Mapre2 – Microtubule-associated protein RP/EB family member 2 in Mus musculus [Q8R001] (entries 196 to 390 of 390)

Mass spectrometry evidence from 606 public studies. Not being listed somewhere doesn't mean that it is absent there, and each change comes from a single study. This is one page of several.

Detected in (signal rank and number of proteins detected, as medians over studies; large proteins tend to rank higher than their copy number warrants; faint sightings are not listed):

pluripotent stem cells  no. 3000 of 7000 (1 study)
head  no. 2700 of 5800 (1 study)
brain endothelial cells  no. 2700 of 5500 (3 studies, 2100 to 2700)
Neuro-2a cells  no. 3100 of 7200 (2 studies, 2900 to 3200)
embryonic fibroblasts  no. 2900 of 6400 (17 studies, middle half 2300 to 3400)
subcutaneous white adipose tissue  no. 2800 of 6100 (3 studies, 2600 to 3200)
Pfa1 embryonic fibroblasts  no. 1900 of 2800 (1 study)
pancreatic cancer organoids  no. 2600 of 5100 (1 study)
blood basophils  no. 2200 of 3700 (1 study)
B cells  no. 3100 of 6800 (2 studies)
activated CD4+ T cells  no. 2600 of 4800 (1 study)
gonadal adipose tissue  no. 3000 of 6400 (1 study)
peritoneal mast cells  no. 2600 of 4700 (1 study)
astrocytes  no. 3100 of 6800 (2 studies, 1500 to 4800)
N9 microglia  no. 3000 of 6300 (1 study)
CD8+ T cells  no. 3100 of 6700 (9 studies, middle half 3100 to 3900)
Hepa 1-6 cells  no. 3000 of 6100 (2 studies, 2000 to 3900)
pericytes  no. 2700 of 5000 (1 study)
ovary  no. 3200 of 6900 (2 studies, 3000 to 3400)
spleen B cells  no. 3000 of 5900 (2 studies, 2200 to 3800)
J774A.1 cells  no. 3000 of 5900 (1 study)
cortical astrocytes  no. 3200 of 6500 (1 study)
MH22a cells  no. 3200 of 6300 (1 study)
adipose tissue  no. 3200 of 6500 (1 study)
immortalized macrophages  no. 2800 of 4900 (1 study)
podocytes  no. 3000 of 5500 (2 studies, 1700 to 4300)
subcutaneous adipose tissue  no. 3800 of 8700 (1 study)
visceral adipose tissue  no. 3800 of 8700 (1 study)
fibroblasts  no. 3600 of 7900 (1 study)
GT1-7 cells  no. 2500 of 3700 (1 study)
liver-recruited macrophages  no. 2800 of 4600 (1 study)
C2C12 cells  no. 3500 of 7200 (1 study)
alveolar macrophages  no. 2600 of 4000 (1 study)
B16 cells  no. 3100 of 5600 (1 study)
AML12 cells  no. 3100 of 5600 (2 studies, 1500 to 4700)
NSC-34 cells  no. 3300 of 6300 (1 study)
bone marrow pro/pre-B cells  no. 2700 of 4200 (1 study)
T cells  no. 3400 of 6800 (2 studies, 3000 to 3900)
gastruloids  no. 3100 of 5000 (1 study)
liver  no. 3500 of 6500 (24 studies, middle half 2800 to 4000)
B16-F10 cells  no. 3800 of 7400 (1 study)
CLU177 cells  no. 2900 of 4100 (1 study)
intestinal epithelial cells  no. 3900 of 7300 (1 study)
brown adipose tissue  no. 3600 of 6000 (3 studies, 2500 to 4400)
hepatocytes  no. 4100 of 7700 (2 studies, 3600 to 4500)
peritoneal exudate cells  no. 3200 of 4700 (1 study)
activated splenocytes  no. 3300 of 5000 (1 study)
ML-1 cells  no. 4000 of 7000 (1 study)
cytotoxic T cells  no. 3900 of 6800 (3 studies, 3900 to 4400)
testis  no. 4500 of 8900 (2 studies)
small cell lung cancer cells  no. 3800 of 5700 (1 study)
thymus  no. 4500 of 8000 (1 study)
primary myoblasts  no. 4000 of 6000 (1 study)
spermatocytes  no. 4600 of 7000 (1 study)

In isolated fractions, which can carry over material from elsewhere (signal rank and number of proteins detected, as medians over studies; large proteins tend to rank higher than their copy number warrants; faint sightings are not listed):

cerebral cortex, cytosol  no. 220 of 8200 (1 study)
hippocampus, cytosol  no. 240 of 7800 (1 study)
K7M2 cells, extracellular vesicles  no. 77 of 700 (1 study)
C2C12 cells, extracellular vesicles  no. 97 of 540 (1 study)
Melan-A cells, extracellular vesicles  no. 140 of 830 (1 study)
cerebellum, synaptic membranes  no. 320 of 3000 (1 study)
blood plasma, extracellular vesicles  no. 270 of 1500 (1 study)
heart left ventricle, soluble fraction  no. 450 of 3800 (1 study)
brain, synaptoneurosomes  no. 480 of 4300 (1 study)
cerebral cortex, synaptosomes  no. 600 of 6400 (2 studies, 430 to 780)
lung, nuclear extract  no. 750 of 7400 (1 study)
brain, synaptic vesicles  no. 500 of 3100 (1 study)
heart, decellularized extracellular matrix  no. 460 of 2600 (1 study)
cerebral cortex, synaptoneurosomes  no. 680 of 5500 (2 studies, 620 to 740)
kidney, nuclear extract  no. 800 of 7200 (1 study)
inferior colliculus, synaptosome-enriched P2 fraction  no. 660 of 4700 (1 study)
brain microvessels, microvascular fragments  no. 1000 of 9100 (1 study)
hippocampus, synaptic membranes  no. 590 of 2900 (1 study)
hippocampus, synaptosomes  no. 780 of 5000 (3 studies, 550 to 780)
bone marrow, cytoplasm  no. 1000 of 7300 (1 study)
prefrontal cortex, synaptic membranes  no. 670 of 3100 (1 study)
hippocampus, autophagic vesicles  no. 520 of 1800 (1 study)
brain, pericentric heterochromatin  no. 650 of 2800 (1 study)
frontal cortex, synaptosomes  no. 680 of 3100 (1 study)
brain, mitochondria  no. 700 of 3100 (1 study)
striatum, synaptosomes  no. 1100 of 7800 (1 study)
brain and spinal cord, myelin  no. 880 of 4400 (1 study)
synaptosomes  no. 730 of 3000 (1 study)
retina outer nuclear layer, outer nuclear layer  no. 780 of 3200 (1 study)
hippocampus, FACS-sorted mossy fiber synaptosomes  no. 720 of 2400 (1 study)
brain, nucleus  no. 820 of 3100 (1 study)
striatum, synaptic membranes  no. 810 of 3000 (1 study)
brain, membranes  no. 1000 of 4000 (2 studies, 750 to 1300)
gastrocnemius muscle, soluble fraction  no. 1100 of 4300 (1 study)
brain endothelial cells, extracellular vesicles  no. 1500 of 4900 (1 study)
gonadal white adipocytes, culture medium  no. 1800 of 6900 (1 study)
bone marrow, membranes  no. 2500 of 8500 (1 study)

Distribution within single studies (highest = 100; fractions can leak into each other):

glomerular endothelial cells 100, podocytes 67, mesangial cells 44
brain 100, kidney 28, liver 18
lung 100, spleen 52, thymus 22
brain 100, kidney 32, liver 18
brain 100, heart 56, kidney 43, large intestine 30, down to liver 8
dorsal spinal cord 100, dorsal root ganglion 79, sciatic nerve 57, paw skin 39
fractions of neural stem cells: cytosol 100, whole 85, nucleus 43
fractions of 4T1 cells: small extracellular vesicles 100, motile vesicles 33, blebbisomes 19, large extracellular vesicles 19, down to 2800 g pellet 9

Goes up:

primary B cells from mouse lymph nodes, activated in culture; LPS + IL-4 stimulation vs naive: 7.6x (n=3)
CD19+ B cells sorted from lymph nodes of adult C57BL/6 mice; LPS and IL-4 (24 h) vs naive: 2.5x (n=3)
splenic CD23+ B cells from mice, purified and stimulated in vitro; TLR9 ligand added vs none, in wild-type B cells stimulated with anti-IgM and anti-CD40: 1.3x (n=4)
splenic CD23+ B cells from mice, purified and stimulated in vitro; TLR9 ligand added vs none, in Rock1 knockout B cells stimulated with anti-IgM and anti-CD40: 1.4x (n=4)
B cells purified from lymph nodes of adult C57BL/6 mice; anti-CD40 + IL-4 (40 h) vs naive: 1.9x (n=3)
B cells purified from lymph nodes of adult C57BL/6 mice; anti-IgM + anti-CD40 + IL-4 (40 h) vs naive: 2.8x (n=3)
B cells purified from lymph nodes of adult C57BL/6 mice; anti-IgM + IL-4 (40 h) vs naive: 3.2x (n=3)
primary CD4+ T cells from mice transduced with an empty vector; CD3/CD28 activation for 24 h vs non-stimulated, empty vector: 2.2x (n=4)
primary CD4+ T cells from mice transduced with an empty vector; CD3/CD28 activation for 48 h vs non-stimulated, empty vector: 2.2x (n=4)
CD8+ T cells from wild-type mice; CD3/CD28 stimulation for 48 h vs not stimulated, Foxk1 knockout: 3.4x (n=4)
mouse embryonic fibroblasts and early iPSC colonies during reprogramming with Yamanaka factors; day 3 vs day 0 of reprogramming, wild-type: 2.3x (n=3)
mouse embryonic fibroblasts and early iPSC colonies during reprogramming with Yamanaka factors; day 3 vs day 0 of reprogramming, CYLD-deficient: 1.7x (n=3)
mouse embryonic stem cells (E14TG2a) differentiated towards epiblast-like cells; 48 h of epiblast-like cell induction vs untreated: 2x (n=4)
mouse embryonic stem cells (E14TG2a) differentiated towards epiblast-like cells; 72 h of epiblast-like cell induction vs untreated: 2.2x (n=4)
mouse embryonic stem cell-derived gastruloids; 48 h vs 0 h: 2.3x (n=3)
mouse embryonic stem cell-derived gastruloids; 72 h vs 0 h: 3x (n=3)
mouse embryonic stem cell-derived gastruloids; 96 h vs 0 h: 1.8x (n=3)
mouse embryonic stem cell-derived gastruloids; 120 h vs 0 h: 2.4x (n=3)
inguinal white adipose tissue of adult male C57BL/6J mice; high-fat diet-induced obesity vs chow-fed control: 1.6x (n=5)
mini-gut organoids grown from mouse Lgr5+ intestinal stem cells in Matrigel; differentiated enterocyte-like state (Wnt inhibition with IWP-2) vs crypt-like state (Wnt stimulation with CHIR99021): 1.7x (n=3)
mini-gut organoids grown in Matrigel from mouse Lgr5+ intestinal stem cells; differentiated (Wnt inhibition, IWP-2) vs crypt-like (Wnt stimulation, CHIR99021): 1.7x (n=3)
kidney of C57BL/6J mice; 4 weeks vs 1 week of age: 1.8x (n=10)
mouse kidney medullary (KM) cells; ethanol vs untreated, in Bbs4 knockout cells: 3x (n=3)
whole lenses of postnatal day 1 C57BL/6J mice vs whole lenses of embryonic day 15.5 C57BL/6J mice; postnatal day 1 vs embryonic day 15.5, wild type: 1.4x (n=3)
liver of male C57BL/6 mice; NPLC0393 vs no NPLC0393, both with CCl4: 1.3x (n=3)
livers of adult female mice after 24 h fasting; hepatocyte Tsc1 knockout vs wild type: 1.4x (n=4)
livers of adult female mice after 24 h fasting; hepatocyte Tsc1 knockout with RagA GTP vs wild type: 1.5x (n=4)
quiescent primary lung fibroblasts from mice, grown to confluence in culture; 450 mOsm/l medium vs 350 mOsm/l control, both at 37 °C: 1.3x (n=2)
quiescent primary lung fibroblasts from mice, grown to confluence in culture; 32 °C vs 37 °C, both in 350 mOsm/l medium: 1.5x (n=2)
mouse MH22a hepatoma cells; tirapazamine-resistant subline (kept in 5 µM tirapazamine) vs parental line: 1.3x (n=3)
oocyte-like cells (mini-oocytes) induced in culture from mouse embryonic stem cells vs fully grown oocytes collected from ovaries of mice; 4F mini-oocytes (day 21) vs in vivo fully grown oocytes: 1.7x (n=3)
naive CD4+ T cells purified from spleens of mice; 24 h activation with anti-CD3/CD28 vs resting, young mice: 1.9x (n=3)
neocortex lysate of CD-1 mice; E15.5 vs E14: 1.9x (n=3)
oocytes isolated from mouse ovaries; postnatal day 5 vs day 2: 4.1x (n=6)
oocytes isolated from mouse ovaries; postnatal day 15 vs day 10: 2.1x (n=6)
mouse RAW264.7 macrophage cell line; IFN-γ and LPS (24 h) vs untreated: 5.5x (n=3, technical repeats)
testis of 11-month-old male mice; human aromatase overexpression (AROM+) vs wild type: 2.6x (n=3)

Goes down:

secreted proteins in concentrated culture supernatant of mouse 9091 pancreatic cancer cells; trametinib plus nintedanib (3 days) vs untreated: 1.7x (n=3)
primary B cells from mouse lymph nodes; MYCi361 vs untreated, both activated: 1.5x (n=3)
blastocysts from C57BL/6J female x PWK/PhJ male mice, cultured in vitro from 8-cell embryos vs full-grown oocytes of C57BL/6J female mice; blastocyst vs full-grown oocyte: 2.4x (n=2)
C2C12 mouse myoblast cells; Zbed6 knockout vs wild type: 1.9x
decellularized extracellular matrix of colon from mice; DSS colitis day 80 vs healthy: 1.5x (n=5)
EpCAM+ colonic epithelial cells sorted from distal colon of C57BL/6 mice; wild-type C. rodentium-attached cells (6 dpi) vs uninfected: 2.4x (n=3)
EpCAM+ colonic epithelial cells sorted from distal colon of C57BL/6 mice; CRM12 C. rodentium-attached cells (6 dpi) vs uninfected: 2.2x (n=3)
mouse embryonic fibroblasts and early iPSC colonies during reprogramming with Yamanaka factors; CYLD-deficient vs wild-type, day 3 of reprogramming: 1.5x (n=3)
mouse E14Tg2a embryonic stem cells; 2iL to serum/LIF for 1 day vs 2iL: 1.8x (n=3)
heart tissue of mice; heterozygous Chchd10 mutant knock-in vs wild type: 1.3x (n=4)
mouse HL-1 cardiomyocyte cells; hypoxia (10% O2) 48 h vs normoxia: 2x (n=3)
immortalized bone-marrow-derived macrophages from mice; extracellular lipid IVa vs extracellular Kdo2-lipid A (1 ng/mL, 24 h): 3x (n=3)
intestinal epithelial cells isolated from the colon of mice; wild-type Citrobacter rodentium infection vs uninfected: 1.5x (n=2)
extracellular vesicles from J774 mouse macrophage cultures; Coxiella burnetii infection vs uninfected: 1.7x
leukemia stem cell-enriched GFP+Kit+ bone marrow cells from mice transplanted with LSK cells transduced with an oncogene; AML1-ETO-driven vs MLL-AF9-driven leukemia: 1.7x (n=4)
polysome fraction from neocortex of CD-1 mice; E17 vs E15.5: 5.4x (n=3)
mouse NIH-3T3 fibroblasts; valinomycin vs vehicle: quantified only in DMSO control (n=3)
primary hepatocytes isolated from liver of adult male C57BL/6NTac mice and 2D-cultured vs liver of adult male C57BL/6NTac mice; 24 h 2D culture of primary hepatocytes vs whole liver: 2.5x (n=8)
prostate tissue of mice; hormone pellet (8 weeks) vs untreated: 3.3x (n=7)
sorted male germ cells from mouse testis; zygotene vs leptotene spermatocytes: 2.1x (n=3)

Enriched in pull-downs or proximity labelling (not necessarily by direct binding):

biotin-phenol proximity-labeled streptavidin pull-downs from AAV-infected primary mouse cortical neurons; APEX2-CDK3 proximity labeling vs control AAV: 5.4x (n=3)
phagosome lumen proximity-labeling pull-downs from immortalized mouse bone marrow-derived macrophages; HRP-coated E. coli phagosome labeling vs unlabeled E. coli control: quantified only in HRP E. coli (n=3)
chromatin immunoprecipitates from formaldehyde-crosslinked lung of C57BL/6N mice; CLOCK pull-down vs IgG control, ZT4: 2.1x (n=3)
streptavidin pull-downs from medial forebrain bundle of adult mice with APEX2 expressed in dopaminergic neurons; APEX2 labeling vs APEX2-negative control: quantified only in MFB APEX2 (n=4)
Cplx4 peptide affinity purifications from detergent extracts of adult mouse retina; wild-type Cplx4 peptide pull-down vs SNARE-binding-deficient mutant Cplx4 peptide pull-down: 5.2x (n=6, technical repeats)
streptavidin pull-downs from striatum of adult mice with APEX2 expressed in dopaminergic neurons; APEX2 labeling vs APEX2-negative control: quantified only in Str APEX2 (n=4)
streptavidin pull-downs from ventral midbrain of adult mice with APEX2 expressed in dopaminergic neurons; APEX2 labeling vs APEX2-negative control: quantified only in VM APEX2 (n=4)

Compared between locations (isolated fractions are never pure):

extracellular vesicles from mouse 4T1 breast cancer cells; MoVes vs small EVs: 2.7x lower (n=3)
Mus musculus; brain capillary fraction vs whole brain lysate: 1.9x lower (n=4)
Mus musculus; isolated brain endothelial cells vs full brain tissue: 5.8x lower (n=4)
Mus musculus synaptic membranes; cerebellum vs hippocampus, males: 1.8x higher (n=4)
FACS-sorted cells from mouse embryonic stem cell-derived gastruloids; RFP-positive vs reporter-negative cells: 2x lower (n=3)
Mus musculus; kidney vs brain: 3.7x lower (n=2)
Mus musculus; kidney vs brain: 3.2x lower (n=2)
Mus musculus nuclear extract; kidney vs liver, ZT4: 4.4x higher (n=3)
Mus musculus nuclear extract; kidney vs liver, ZT7: 3.5x higher (n=3)
Mus musculus nuclear extract; kidney vs liver, ZT10: 2.9x higher (n=3)
heart tissue of mice; left atrium vs left ventricle: 1.6x lower (n=3)
Mus musculus; liver vs brain: 5.5x lower (n=2)
Mus musculus; liver vs brain: 5.6x lower (n=2)
Mus musculus; lung vs kidney: quantified only in lung (n=3)
Mus musculus nuclear extract; lung vs liver, ZT7: 3.8x higher (n=3)
Mus musculus nuclear extract; lung vs liver, ZT10: 2.9x higher (n=3)
Mus musculus; mesangial cells vs endothelial cells: 2.2x lower (n=5)
mouse neural stem cells; nucleus vs whole cell input: 1.9x lower (n=4)
mouse neural stem cells; nucleus vs cytosol: 2.3x lower (n=4)
Mus musculus T-cell blasts; exosomes vs parental cell lysate: 10x higher (n=3)
Mus musculus; thymus vs spleen: 2.7x lower (n=3)

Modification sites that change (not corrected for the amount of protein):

S199 phosphorylation (Q8R001): mouse Ba/F3 pro-B cells expressing JAK2; JAK2 V617F vs wild-type JAK2, both untreated: quantified only in V617F untreated (n=4)
S199 phosphorylation (Q8R001): cortex of 4-6 week-old mice; TrkC D240A;D242A knock-in vs wild type: 1.8x lower (n=4)
S207 phosphorylation (Q8R001): hippocampus of adult male C57BL/6N mice; pilocarpine-induced status epilepticus vs mock treatment, both 24 h after, diazepam given to both: 1.6x lower (n=4)
S208 phosphorylation (Q8R001): hippocampus of adult male C57BL/6N mice; pilocarpine-induced status epilepticus vs mock treatment, both 4 h after, diazepam given to both: 1.4x lower (n=4)
S208 phosphorylation (Q8R001): hippocampus of adult male C57BL/6N mice; pilocarpine-induced status epilepticus vs mock treatment, both 24 h after, diazepam given to both: 1.6x lower (n=4)
S218 phosphorylation (Q8R001): Erk1-knockout, Erk2-null mouse embryonic stem cells expressing analogue-sensitive Erk2 Q103A and inducible cRAF-ErT2; 4OHT induction of cRAF-ErT2 (2 h) vs non-induced, both with DMSO: 1.9x lower (n=3)
S218 phosphorylation (Q8R001): Erk1-knockout, Erk2-null mouse embryonic stem cells expressing analogue-sensitive Erk2 Q103A and inducible cRAF-ErT2; 1-NM-PP1 vs DMSO pretreatment, both with 4OHT induction: 2.3x higher (n=3)
S228 phosphorylation (Q8R001): cultured hippocampal neurons from mouse embryos (DIV21); high KCl (56 mM, 5 min) vs low KCl (5.6 mM, 5 min): 2.4x higher (n=4)
S231 phosphorylation (Q8R001): cultured hippocampal neurons from mouse embryos (DIV21); high KCl (56 mM, 5 min) vs low KCl (5.6 mM, 5 min): 2.8x higher (n=4)
S231 phosphorylation (Q8R001): hippocampus of adult male C57BL/6N mice; pilocarpine-induced status epilepticus vs mock treatment, both 4 h after, diazepam given to both: 1.4x higher (n=4)
S9 phosphorylation (Q8R001): mouse embryonic stem cells grown in SILAC medium; etoposide (0.5 µM, 4 h) vs untreated: 1.6x lower (n=2)